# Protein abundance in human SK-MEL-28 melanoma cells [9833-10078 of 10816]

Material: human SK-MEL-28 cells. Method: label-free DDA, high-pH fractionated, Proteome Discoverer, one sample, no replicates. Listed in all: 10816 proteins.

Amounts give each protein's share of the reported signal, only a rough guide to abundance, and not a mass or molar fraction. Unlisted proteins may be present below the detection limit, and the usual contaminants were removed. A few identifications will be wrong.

| gene | description | amount (ppm) |
| --- | --- | --- |
| PIGN | GPI ethanolamine phosphate transferase 1 | 0.33 |
| SCN9A | Sodium channel protein type 9 subunit alpha | 0.33 |
| CDCA4 | Cell division cycle-associated protein 4 | 0.33 |
| HSD11B2 | 11-beta-hydroxysteroid dehydrogenase type 2 | 0.33 |
| MAP3K12 | Mitogen-activated protein kinase kinase kinase 12 | 0.33 |
| SHLD2 | Shieldin complex subunit 2 | 0.33 |
| ULBP3 | UL16-binding protein 3 | 0.33 |
| PKLR | Pyruvate kinase PKLR | 0.33 |
| DOCK2 | Dedicator of cytokinesis protein 2 | 0.33 |
| ZFP30 | Zinc finger protein 30 homolog | 0.33 |
| TINAGL1 | Tubulointerstitial nephritis antigen-like | 0.33 |
| SNCB | Beta-synuclein | 0.33 |
| DGKK | Diacylglycerol kinase kappa | 0.33 |
| TMEM134 | Transmembrane protein 134 | 0.33 |
| ZNF260 | Zinc finger protein 260 | 0.33 |
| HAS2 | Hyaluronan synthase 2 | 0.33 |
| PPP1R3F | Protein phosphatase 1 regulatory subunit 3F | 0.33 |
| ZNF100 | Zinc finger protein 100 | 0.33 |
| ONECUT2 | One cut domain family member 2 | 0.33 |
| DAPP1 | Dual adapter for phosphotyrosine and 3-phosphotyrosine and 3-phosphoinositide | 0.33 |
| TMEM44 | Transmembrane protein 44 | 0.33 |
| HAGHL | Hydroxyacylglutathione hydrolase-like protein | 0.33 |
| FGFR1 | Fibroblast growth factor receptor 1 | 0.33 |
| EFEMP1 | EGF-containing fibulin-like extracellular matrix protein 1 | 0.33 |
| RTN1 | Reticulon-1 | 0.32 |
| MUC12 | Mucin-12 | 0.32 |
| SH3RF2 | E3 ubiquitin-protein ligase SH3RF2 | 0.32 |
| CEBPG | CCAAT/enhancer-binding protein gamma | 0.32 |
| GRK3 | G protein-coupled receptor kinase 3 | 0.32 |
| TCTN2 | Tectonic-2 | 0.32 |
| TOGARAM1 | TOG array regulator of axonemal microtubules protein 1 | 0.32 |
| ZNF441 | Zinc finger protein 441 | 0.32 |
| SULT1C4 | Sulfotransferase 1C4 | 0.32 |
| STARD9 | StAR-related lipid transfer protein 9 | 0.32 |
| PLA2G3 | Group 3 secretory phospholipase A2 | 0.32 |
| EGFL7 | Epidermal growth factor-like protein 7 | 0.32 |
| ELMO1 | Engulfment and cell motility protein 1 | 0.32 |
| KCTD17 | BTB/POZ domain-containing protein KCTD17 | 0.32 |
| KANSL1L | KAT8 regulatory NSL complex subunit 1-like protein | 0.32 |
| RILPL2 | RILP-like protein 2 | 0.32 |
| CELSR3 | Cadherin EGF LAG seven-pass G-type receptor 3 | 0.32 |
| PTPRH | Receptor-type tyrosine-protein phosphatase H | 0.32 |
| STOX2 | Storkhead-box protein 2 | 0.32 |
| ALPK3 | Alpha-protein kinase 3 | 0.32 |
| SLFN13 | Schlafen family member 13 | 0.32 |
| TLE2 | Transducin-like enhancer protein 2 | 0.32 |
| TTC23 | Tetratricopeptide repeat protein 23 | 0.32 |
| ASCL2 | Achaete-scute homolog 2 | 0.32 |
| TSPYL4 | Testis-specific Y-encoded-like protein 4 | 0.32 |
| ELK1 | ETS domain-containing protein Elk-1 | 0.32 |
| C18orf32 | UPF0729 protein C18orf32 | 0.32 |
| ANK1 | Ankyrin-1 | 0.32 |
| CREB3 | Cyclic AMP-responsive element-binding protein 3 | 0.32 |
| NPM2 | Nucleoplasmin-2 | 0.31 |
| MTRFR | Mitochondrial translation release factor in rescue | 0.31 |
| HHEX | Hematopoietically-expressed homeobox protein HHEX | 0.31 |
| GRIA1 | Glutamate receptor 1 | 0.31 |
| JRK | Jerky protein homolog | 0.31 |
| GUCY1A1 | Guanylate cyclase soluble subunit alpha-1 | 0.31 |
| CARD9 | Caspase recruitment domain-containing protein 9 | 0.31 |
| HEXD | Hexosaminidase D | 0.31 |
| ZSWIM1 | Zinc finger SWIM domain-containing protein 1 | 0.31 |
| SLCO4C1 | Solute carrier organic anion transporter family member 4C1 | 0.31 |
| ST6GALNAC1 | Alpha-N-acetylgalactosaminide alpha-2,6-sialyltransferase 1 | 0.31 |
| CCNG1 | Cyclin-G1 | 0.31 |
| ATP2B2 | Plasma membrane calcium-transporting ATPase 2 | 0.3 |
| WDR25 | WD repeat-containing protein 25 | 0.3 |
| ZNF92 | Zinc finger protein 92 | 0.3 |
| NXPE3 | NXPE family member 3 | 0.3 |
| GIMAP2 | GTPase IMAP family member 2 | 0.3 |
| SALL1 | Sal-like protein 1 | 0.3 |
| CCDC178 | Coiled-coil domain-containing protein 178 | 0.3 |
| NOL4L | Nucleolar protein 4-like | 0.3 |
| CDKL1 | Cyclin-dependent kinase-like 1 | 0.3 |
| ARG1 | Arginase-1 | 0.3 |
| RAB3D | Ras-related protein Rab-3D | 0.3 |
| ZNF594 | Zinc finger protein 594 | 0.3 |
| FAM184A | Protein FAM184A | 0.3 |
| ZNF589 | Zinc finger protein 589 | 0.3 |
| PTGIS | Prostacyclin synthase | 0.3 |
| FAM180A | Protein FAM180A | 0.3 |
| ERCC6L2 | DNA excision repair protein ERCC-6-like 2 | 0.3 |
| ZNF296 | Zinc finger protein 296 | 0.3 |
| ZSCAN2 | Zinc finger and SCAN domain-containing protein 2 | 0.3 |
| SLPI | Antileukoproteinase | 0.3 |
| PTX3 | Pentraxin-related protein PTX3 | 0.3 |
| PI3 | Elafin | 0.29 |
| RAPGEF4 | Rap guanine nucleotide exchange factor 4 | 0.29 |
| GUCY2C | Guanylyl cyclase C | 0.29 |
| SVBP | Small vasohibin-binding protein | 0.29 |
| PAPLN | Papilin | 0.29 |
| HIGD1A | HIG1 domain family member 1A, mitochondrial | 0.29 |
| MBTD1 | MBT domain-containing protein 1 | 0.29 |
| TMPRSS13 | Transmembrane protease serine 13 | 0.29 |
| B3GALNT1 | UDP-GalNAc:beta-1,3-N-acetylgalactosaminyltransferase 1 | 0.29 |
| ZNF286B | Putative zinc finger protein 286B | 0.29 |
| STARD4 | StAR-related lipid transfer protein 4 | 0.29 |
| AHI1 | Jouberin | 0.29 |
| SOWAHD | Ankyrin repeat domain-containing protein SOWAHD | 0.29 |
| ZNF155 | Zinc finger protein 155 | 0.29 |
| PLAU | Urokinase-type plasminogen activator | 0.29 |
| RASA4B | Ras GTPase-activating protein 4B | 0.29 |
| C3orf33 | Protein C3orf33 | 0.29 |
| STK36 | Serine/threonine-protein kinase 36 | 0.29 |
| SERPINA3 | Alpha-1-antichymotrypsin | 0.29 |
| GLI4 | Zinc finger protein GLI4 | 0.29 |
| RNF139 | E3 ubiquitin-protein ligase RNF139 | 0.29 |
| FBXO33 | F-box only protein 33 | 0.29 |
| VWA2 | von Willebrand factor A domain-containing protein 2 | 0.29 |
| SLC25A38 | Mitochondrial glycine transporter | 0.29 |
| LEPR | Leptin receptor | 0.29 |
| ZNF765 | Zinc finger protein 765 | 0.29 |
| CCDC8 | Coiled-coil domain-containing protein 8 | 0.29 |
| LMOD1 | Leiomodin-1 | 0.29 |
| ZNF615 | Zinc finger protein 615 | 0.28 |
| TMEM164 | Transmembrane protein 164 | 0.28 |
| ETV5 | ETS translocation variant 5 | 0.28 |
| RBM20 | RNA-binding protein 20 | 0.28 |
| ZSCAN29 | Zinc finger and SCAN domain-containing protein 29 | 0.28 |
| HUNK | Hormonally up-regulated neu tumor-associated kinase | 0.28 |
| NR1D1 | Nuclear receptor subfamily 1 group D member 1 | 0.28 |
| RASSF5 | Ras association domain-containing protein 5 | 0.28 |
| CRISPLD2 | Cysteine-rich secretory protein LCCL domain-containing 2 | 0.28 |
| COCH | Cochlin | 0.28 |
| FMO4 | Dimethylaniline monooxygenase [N-oxide-forming] 4 | 0.28 |
| SOX4 | Transcription factor SOX-4 | 0.28 |
| NEIL1 | Endonuclease 8-like 1 | 0.28 |
| SLCO3A1 | Solute carrier organic anion transporter family member 3A1 | 0.28 |
| HCN4 | Potassium/sodium hyperpolarization-activated cyclic nucleotide-gated channel 4 | 0.28 |
| HOXD13 | Homeobox protein Hox-D13 | 0.28 |
| CFI | Complement factor I | 0.28 |
| MAPK8IP3 | C-Jun-amino-terminal kinase-interacting protein 3 | 0.28 |
| ZNF84 | Zinc finger protein 84 | 0.28 |
| PCOLCE2 | Procollagen C-endopeptidase enhancer 2 | 0.28 |
| ARL16 | ADP-ribosylation factor-like protein 16 | 0.27 |
| TNFRSF19 | Tumor necrosis factor receptor superfamily member 19 | 0.27 |
| ZNF510 | Zinc finger protein 510 | 0.27 |
| MATN3 | Matrilin-3 | 0.27 |
| ZNF550 | Zinc finger protein 550 | 0.27 |
| ZNF561 | Zinc finger protein 561 | 0.27 |
| CDC14A | Dual specificity protein phosphatase CDC14A | 0.27 |
| FREM2 | FRAS1-related extracellular matrix protein 2 | 0.27 |
| TSPAN15 | Tetraspanin-15 | 0.27 |
| PROSER3 | Proline and serine-rich protein 3 | 0.27 |
| LGR5 | Leucine-rich repeat-containing G-protein coupled receptor 5 | 0.27 |
| ZNF567 | Zinc finger protein 567 | 0.27 |
| VWDE | von Willebrand factor D and EGF domain-containing protein | 0.27 |
| SCN2A | Sodium channel protein type 2 subunit alpha | 0.27 |
| COL4A1 | Collagen alpha-1(IV) chain | 0.27 |
| NKX6-1 | Homeobox protein Nkx-6.1 | 0.27 |
| ZBED3 | Zinc finger BED domain-containing protein 3 | 0.27 |
| TMEM14C | Transmembrane protein 14C | 0.27 |
| BTN3A3 | Butyrophilin subfamily 3 member A3 | 0.27 |
| MPZL3 | Myelin protein zero-like protein 3 | 0.27 |
| IMMP1L | Mitochondrial inner membrane protease subunit 1 | 0.27 |
| KLHL5 | Kelch-like protein 5 | 0.27 |
| TMEM64 | Transmembrane protein 64 | 0.27 |
| F10 | Coagulation factor X | 0.27 |
| ZNF548 | Zinc finger protein 548 | 0.27 |
| ZSWIM6 | Zinc finger SWIM domain-containing protein 6 | 0.27 |
| CASTOR1 | Cytosolic arginine sensor for mTORC1 subunit 1 | 0.27 |
| KIF27 | Kinesin-like protein KIF27 | 0.27 |
| SRF | Serum response factor | 0.26 |
| EOLA2 | Protein EOLA2 | 0.26 |
| KLK1 | Kallikrein-1 | 0.26 |
| SULT1E1 | Sulfotransferase 1E1 | 0.26 |
| FBXL2 | F-box/LRR-repeat protein 2 | 0.26 |
| DISP2 | Protein dispatched homolog 2 | 0.26 |
| CBX7 | Chromobox protein homolog 7 | 0.26 |
| TET1 | Methylcytosine dioxygenase TET1 | 0.26 |
| MTUS2 | Microtubule-associated tumor suppressor candidate 2 | 0.26 |
| METRN | Meteorin | 0.26 |
| FBXL14 | F-box/LRR-repeat protein 14 | 0.26 |
| SPATC1L | Speriolin-like protein | 0.26 |
| ZNF607 | Zinc finger protein 607 | 0.26 |
| SAMTOR | S-adenosylmethionine sensor upstream of mTORC1 | 0.26 |
| OGFOD2 | 2-oxoglutarate and iron-dependent oxygenase domain-containing protein 2 | 0.26 |
| CDK20 | Cyclin-dependent kinase 20 | 0.26 |
| TMTC1 | Protein O-mannosyl-transferase TMTC1 | 0.26 |
| ANTKMT | Adenine nucleotide translocase lysine N-methyltransferase | 0.26 |
| PMEPA1 | Protein TMEPAI | 0.26 |
| MGARP | Protein MGARP | 0.26 |
| IL7R | Interleukin-7 receptor subunit alpha | 0.26 |
| AKIP1 | A-kinase-interacting protein 1 | 0.26 |
| IKBKE | Inhibitor of nuclear factor kappa-B kinase subunit epsilon | 0.25 |
| ZNF12 | Zinc finger protein 12 | 0.25 |
| PLD6 | Mitochondrial cardiolipin hydrolase | 0.25 |
| TCIM | Transcriptional and immune response regulator | 0.25 |
| TMC7 | Transmembrane channel-like protein 7 | 0.25 |
| SPSB3 | SPRY domain-containing SOCS box protein 3 | 0.25 |
| TBX20 | T-box transcription factor TBX20 | 0.25 |
| TRAM2 | Translocating chain-associated membrane protein 2 | 0.25 |
| SS18L2 | SS18-like protein 2 | 0.25 |
| TMEM200A | Transmembrane protein 200A | 0.25 |
| BRDT | Bromodomain testis-specific protein | 0.25 |
| AP3B2 | AP-3 complex subunit beta-2 | 0.25 |
| CDKL5 | Cyclin-dependent kinase-like 5 | 0.25 |
| PDE4B | 3',5'-cyclic-AMP phosphodiesterase 4B | 0.25 |
| ZNF878 | Zinc finger protein 878 | 0.25 |
| CAPN10 | Calpain-10 | 0.25 |
| SOX11 | Transcription factor SOX-11 | 0.25 |
| CBY1 | Protein chibby homolog 1 | 0.25 |
| CALHM2 | Calcium homeostasis modulator protein 2 | 0.25 |
| DUSP7 | Dual specificity protein phosphatase 7 | 0.25 |
| RASSF9 | Ras association domain-containing protein 9 | 0.25 |
| NOS3 | Nitric oxide synthase 3 | 0.25 |
| OSGIN1 | Oxidative stress-induced growth inhibitor 1 | 0.25 |
| LAPTM4B | Lysosomal-associated transmembrane protein 4B | 0.24 |
| IRAK3 | Interleukin-1 receptor-associated kinase 3 | 0.24 |
| NEFH | Neurofilament heavy polypeptide | 0.24 |
| HINFP | Histone H4 transcription factor | 0.24 |
| NXT2 | NTF2-related export protein 2 | 0.24 |
| PGGHG | Protein-glucosylgalactosylhydroxylysine glucosidase | 0.24 |
| TMEM198 | Transmembrane protein 198 | 0.24 |
| EFNA5 | Ephrin-A5 | 0.24 |
| SFT2D1 | Vesicle transport protein SFT2A | 0.24 |
| HIPK1 | Homeodomain-interacting protein kinase 1 | 0.24 |
| PRKX | cAMP-dependent protein kinase catalytic subunit PRKX | 0.24 |
| AFM | Afamin | 0.24 |
| AJAP1 | Adherens junction-associated protein 1 | 0.24 |
| HHLA2 | HERV-H LTR-associating protein 2 | 0.24 |
| TFCP2L1 | Transcription factor CP2-like protein 1 | 0.24 |
| ZNF469 | Zinc finger protein 469 | 0.24 |
| ZNRF3 | E3 ubiquitin-protein ligase ZNRF3 | 0.24 |
| MEIS2 | Homeobox protein Meis2 | 0.24 |
| ZNF239 | Zinc finger protein 239 | 0.24 |
| ZNF611 | Zinc finger protein 611 | 0.24 |
| ID2 | DNA-binding protein inhibitor ID-2 | 0.24 |
| PLEKHB1 | Pleckstrin homology domain-containing family B member 1 | 0.24 |
| PGBD1 | PiggyBac transposable element-derived protein 1 | 0.23 |
| ZFP3 | Zinc finger protein 3 homolog | 0.23 |
| PLAGL2 | Zinc finger protein PLAGL2 | 0.23 |
| PRDM8 | PR domain zinc finger protein 8 | 0.23 |
| SAGE1 | Sarcoma antigen 1 | 0.23 |
| ZIC2 | Zinc finger protein ZIC 2 | 0.23 |
| ENTPD7 | Ectonucleoside triphosphate diphosphohydrolase 7 | 0.23 |
| IFFO2 | Intermediate filament family orphan 2 | 0.23 |
| SPON1 | Spondin-1 | 0.23 |
| C1orf210 | Type III endosome membrane protein TEMP | 0.23 |
| UFSP1 | Ufm1-specific protease 1 | 0.23 |
| HOXC11 | Homeobox protein Hox-C11 | 0.23 |
| OLFM2 | Noelin-2 | 0.23 |
| RALYL | RNA-binding Raly-like protein | 0.23 |
| OAZ1 | Ornithine decarboxylase antizyme 1 | 0.23 |
| SLC43A2 | Large neutral amino acids transporter small subunit 4 | 0.23 |
| ZMYND19 | Zinc finger MYND domain-containing protein 19 | 0.23 |